Pkd2 (Polycystin 2, transient receptor potential cation channel), Rattus norvegicus

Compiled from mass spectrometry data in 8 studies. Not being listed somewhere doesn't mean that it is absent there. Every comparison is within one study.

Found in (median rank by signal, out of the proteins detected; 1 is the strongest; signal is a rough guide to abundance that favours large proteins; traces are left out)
bone marrow mesenchymal stromal cells; no. 2300 of 7300 (1 study)
neurointermediate lobe of pituitary; no. 4500 of 7400 (2 studies, 4300 to 4800)

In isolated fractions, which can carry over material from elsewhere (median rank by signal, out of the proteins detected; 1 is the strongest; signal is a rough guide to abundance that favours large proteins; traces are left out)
L6 myoblasts, membranes; no. 1300 of 6200 (1 study)

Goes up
Tbx18 transduction vs GFP transduction [neonatal rat ventricular myocytes in culture]: 1.8-fold (n=5)

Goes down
thapsigargin 200 nM (24 h) vs untreated [rat INS-1E insulinoma cells]: 1.3-fold (n=2)
3 days of differentiation vs undifferentiated myoblasts [membrane-enriched fraction of rat L6 myoblast cell line differentiated into myotubes]: 1.5-fold (n=3)
7-day myotubes vs undifferentiated myoblasts [membrane-enriched fraction of rat L6 myoblast cell line differentiated into myotubes]: 1.8-fold (n=3)

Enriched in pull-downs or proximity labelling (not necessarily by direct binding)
PDE3A1-mCherry pull-down vs mCherry alone [RFP-Trap pull-downs from neonatal rat ventricular myocytes]: quantified only in PDE3A1 bait (n=3)

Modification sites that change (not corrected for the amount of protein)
S810 phosphorylation (D4A5F1): myocardial hypertrophy and fibrosis model vs control [rat cardiac cells in an in vitro model of myocardial hypertrophy and fibrosis]: 1.5-fold lower (n=3)